**Candida albicans Fma1p (FMA1)**

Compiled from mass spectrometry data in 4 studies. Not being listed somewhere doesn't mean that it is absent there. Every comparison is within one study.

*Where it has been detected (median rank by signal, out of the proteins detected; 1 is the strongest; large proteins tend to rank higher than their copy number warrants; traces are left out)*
  cultured cells — #670 of 3600 (3 studies, 530 to 760)
  bone marrow-derived macrophages (Mus musculus with Candida albicans) — #6500 of 9300 (1 study)

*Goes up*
  Candida albicans SC5314 cells; YNB-NAG vs YNB minimal medium: 2.1-fold (n=4)
  Candida albicans cells; 60 min copper stress vs before copper, wild type: 1.9-fold (n=2)

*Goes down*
  Candida albicans SC5314 cells; Lee medium vs YNB minimal medium: 4.4-fold (n=4)
  Candida albicans SC5314 cells; Spider medium vs YNB minimal medium: 6.9-fold (n=4)